# Cell-surface proteome of wild-type mouse embryonic stem cells (rows 1–203 of 1017)

Surface glycoproteins of living mouse embryonic stem cells were tagged by mild periodate oxidation of cell-surface sugars followed by aminooxy-biotin coupling. The labelled proteins were then pulled down on streptavidin beads and quantified with isobaric tags. These wild-type cells served as the reference in a study of the ER lipid scramblase VMP1, whose loss impairs autophagy and lipid droplet handling.

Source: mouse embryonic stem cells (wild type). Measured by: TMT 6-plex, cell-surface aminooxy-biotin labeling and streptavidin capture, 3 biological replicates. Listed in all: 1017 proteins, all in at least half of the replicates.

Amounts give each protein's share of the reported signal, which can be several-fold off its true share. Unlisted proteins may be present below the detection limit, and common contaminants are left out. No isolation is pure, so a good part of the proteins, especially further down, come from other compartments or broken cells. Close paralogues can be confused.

gene	abundance (ppm)	known_location
Ptk7	18000	membrane and cell junction
Tfrc	18000	cell membrane and melanosome
Atp1a1	15000	cell membrane and basolateral cell membrane
Ncam1	14000	cell membrane
Ly75	14000	membrane
Slc2a3	12000	cell membrane and perikaryon
Slc3a2	12000	apical cell membrane and cell membrane
Bsg	11000	cell membrane and photoreceptor inner segment
Igf2r	9600	Golgi and endosome membrane
Slc25a5	9600	mitochondrion and membrane
Eef1a1	9600	cytoplasm and nucleus
Lrp1	9500	cell membrane and membrane
Plxna1	9200	cell membrane
Slc12a7	9200	cell membrane
Rpn1	8500	endoplasmic reticulum
Kit	8000	cell membrane and cytoplasm
Alpl	7800	cell membrane and extracellular vesicle membrane
Pecam1	7700	cell membrane and membrane raft
Dsp	7600	cell junction and desmosome
Itga6	7000	cell membrane
Uba52/Rps27a/Ubb/…	7000	cytoplasm and nucleus
Icam1	6600	membrane
Ptgfrn	6600	endoplasmic reticulum and Golgi
Itgb1	6100	cell membrane and cell projection
Plxnb2	5900	cell membrane
Abcc1	5800	cell membrane and basolateral cell membrane
Actb/Actg1	5600	cytoplasm and cytoskeleton
Glg1	5200	cell membrane and Golgi
Vdac2	5200	mitochondrion and membrane
Slc12a2	5200	basolateral cell membrane
Anpep	5100	cell membrane
Ldlr	4800	cell membrane and membrane
Lamc1	4800	secreted and extracellular space
Sorl1	4700	Golgi and endosome membrane
Mcam	4500	membrane
Hspa8	4500	cytoplasm and melanosome
Slc7a1	4200	cell membrane
Slc25a3	4000	mitochondrion
Gpc4	4000	cell membrane and secreted
Itga5	4000	cell membrane and cell junction
Atp1b1	3900	cell membrane and apical cell membrane
Epha4	3900	cell membrane and cell projection
Eng	3900	cell membrane
Cadm1	3800	cell membrane and synaptic cell membrane
Hyou1	3800	endoplasmic reticulum
Eef2	3800	cytoplasm and nucleus
Insr	3800	cell membrane and recycling endosome membrane
Mme	3800	cell membrane
Slc4a7	3800	basolateral cell membrane and apical cell membrane
Hspd1	3700	mitochondrion
Acacb	3700	mitochondrion
Golm1	3700	Golgi
Cemip2	3700	cell membrane
Itgav	3600	cell membrane and cell junction
Atp5f1a	3600	mitochondrion and cell membrane
Dag1	3500	secreted and extracellular space
Hsp90ab1	3500	cytoplasm and melanosome
Ptprj	3500	cell membrane and cell projection
Stt3a	3500	endoplasmic reticulum
Lnpep	3400	cell membrane and endomembrane system
Slc25a20	3400	mitochondrion
Dpp4	3300	secreted and cell membrane
Hsp90b1	3300	endoplasmic reticulum and sarcoplasmic reticulum lumen
Slc2a1	3200	cell membrane and photoreceptor inner segment
Itga3	3200	cell membrane and cell projection
Slc29a1	3200	basolateral cell membrane and apical cell membrane
Hspa9	3200	mitochondrion and nucleus
Hspa5	3200	endoplasmic reticulum and melanosome
Tcof1	3200	nucleus and nucleolus
Ptpra	3200	cell membrane and cell junction
Nup210	3100	nucleus and nuclear pore complex
Gapdh	3100	cytoplasm and cytosol
Epha2	3100	cell membrane and cell projection
Bcam	3000	cell membrane
Mia3	3000	endoplasmic reticulum
Canx	3000	endoplasmic reticulum and mitochondrion
Pkm	3000	cytoplasm and nucleus
Atp2a2	3000	endoplasmic reticulum and sarcoplasmic reticulum membrane
Sema4d	2900	cell membrane
Abcb1b	2900	cell membrane and apical cell membrane
Ncstn	2900	membrane and cytoplasmic vesicle membrane
Abcc5	2800	basolateral cell membrane and Golgi
Nomo1	2800	endoplasmic reticulum
Slc7a3	2800	cell membrane
Myof	2700	cell membrane and nucleus
Tuba3a/Tuba8	2700	cytoplasm and cytoskeleton
St14	2600	membrane
Pdia3	2600	endoplasmic reticulum and melanosome
Brd4	2600	nucleus and chromosome
H1-3	2500	nucleus and chromosome
Jup	2500	cell junction and adherens junction
Eif4a1/Eif4a2	2500	cytoplasm and perinuclear region
Emb	2500	cell membrane and synapse
Akap12	2500	cytoplasm and cytoskeleton
Ror2	2400	cell membrane
Adgre5	2400	cell membrane and secreted
Slc25a4	2400	mitochondrion and membrane
Ncl	2400	nucleus and nucleolus
Ywhae	2400	nucleus and cytoplasm
Cdh1	2300	cell junction and adherens junction
Podxl	2300	apical cell membrane and cell projection
Nptn	2300	cell membrane and postsynaptic density
Abca1	2300	cell membrane and endosome
Lmnb1	2200	nucleus
Slc4a2	2200	apical cell membrane and basolateral cell membrane
Piezo1	2200	endoplasmic reticulum and cell membrane
Slc1a5	2200	cell membrane and melanosome
Atp5f1b	2200	mitochondrion
Tgoln1/Tgoln2	2200	cell membrane and Golgi
Jam2	2200	cell membrane and cell junction
Folr1	2200	cell membrane and apical cell membrane
Calu	2100	endoplasmic reticulum and Golgi
Itgb5	2100	cell membrane
Gnai2	2100	cytoplasm and cytoskeleton
Atp1b3	2100	apical cell membrane and basolateral cell membrane
Igsf3	2100	membrane
Hadha	2000	mitochondrion
Slc12a4	2000	cell membrane
Nectin2	2000	cell membrane
P4hb	2000	endoplasmic reticulum and melanosome
Tenm4	1900	cell membrane and cell projection
Ngfr	1900	cell membrane and cytoplasm
Dkc1	1900	nucleus and nucleolus
Cxadr	1900	cell membrane and basolateral cell membrane
Lamp1	1900	lysosome and endosome membrane
Slc7a5	1900	apical cell membrane and cell membrane
Flnb	1900	cytoplasm and cell cortex
Abcg2	1800	cell membrane and apical cell membrane
Mfge8	1800	membrane and secreted
Nectin3	1800	cell membrane and postsynaptic cell membrane
Pals2	1800	membrane
Ctnna1	1800	cytoplasm and cytoskeleton
Fam234a	1800	membrane
Prdx1	1800	cytoplasm
Lman1	1800	endoplasmic reticulum and Golgi
Slc38a4	1700	cell membrane and cell projection
Slc16a1	1700	cell membrane and basolateral cell membrane
Susd2	1700	cell membrane
Tubb5/Tubb2a/Tubb3	1700	cytoplasm and cytoskeleton
Slc20a1	1700	cell membrane
Gprc5a	1700	cell membrane
Erbb2	1700	cell membrane and cell projection
Slc6a6	1600	cell membrane
Lrrc59	1600	microsome membrane and endoplasmic reticulum
Lrp2	1600	apical cell membrane and endosome lumen
Slc7a6	1600	cell membrane
Slc30a1	1600	cell membrane and basolateral cell membrane
Gpa33	1600	membrane
Kpnb1	1600	cytoplasm and nucleus
Srrm1	1600	nucleus
Nectin1	1600	cell membrane and cell junction
Luc7l3	1600	nucleus
Sema4b	1600	membrane
Jam3	1600	cell membrane and cell junction
Rpn2	1600	endoplasmic reticulum
Ptprf	1500	membrane
Nid1	1500	secreted and extracellular space
Slc25a13	1500	mitochondrion
Slc38a1	1500	cell membrane
Atp2b1	1500	cell membrane and basolateral cell membrane
Mccc2	1500	mitochondrion
Tufm	1500	mitochondrion
F11r	1500	cell junction and tight junction
Fzd7	1500	cell membrane and endosome membrane
Slc1a4	1500	membrane and melanosome
Slc15a1	1500	apical cell membrane
Gna13	1400	membrane and melanosome
Vdac1	1400	mitochondrion and cell membrane
Cfl1	1400	nucleus and cytoplasm
Uba1	1400	cytoplasm and mitochondrion
Ptprg	1400	membrane
Golm2	1400	membrane
Tomm70	1400	mitochondrion
Vdac3	1300	mitochondrion and membrane
Lrrc15	1300	cell membrane
Ano6	1300	cell membrane
Nradd	1300	cell membrane and nucleus
Kirrel1	1300	cell membrane
Npm1	1200	nucleus and nucleolus
Tpbg	1200	cell membrane
Srrm2	1200	nucleus
Lbr	1200	nucleus and cytoplasm
Tdh	1200	mitochondrion
Got2	1200	mitochondrion and cell membrane
Gnb1	1200	
Sdc1	1200	membrane and secreted
Anxa2	1200	secreted and extracellular space
Trap1	1200	mitochondrion
Gtf2i	1200	cytoplasm and nucleus
Rrbp1	1200	endoplasmic reticulum
Atp13a3	1200	recycling endosome membrane and early endosome membrane
Slc44a1	1200	cell membrane and mitochondrion
Ctnnd1	1200	cell junction and adherens junction
Flna	1200	cytoplasm and cell cortex
Rab1a	1200	Golgi and endoplasmic reticulum
Fasn	1100	cytoplasm and melanosome
Epb41l2	1100	cytoplasm and cytoskeleton
Hsp90aa1	1100	nucleus and cytoplasm
Ephb2	1100	cell membrane and cell projection
Sppl2b	1100	cell membrane and Golgi
M6pr	1100	lysosome
Cr1l	1100	membrane
Myorg	1100	nucleus and endoplasmic reticulum

The most abundant captures are classic plasma-membrane proteins: transporters and uptake receptors such as the transferrin receptor, Na+/K+-ATPase, GLUT3 and SLC3A2, and adhesion receptors including NCAM1, PECAM1, ICAM1 and integrins. Alkaline phosphatase (ALPL) and PECAM1, both known markers of mouse pluripotent stem cells, rank high. Some intracellular proteins also appear, including elongation factors, HSC70 and the mitochondrial ADP/ATP translocase, because surface capture of this kind is never perfectly selective. Values are each protein's share of the total captured intensity, not absolute amounts.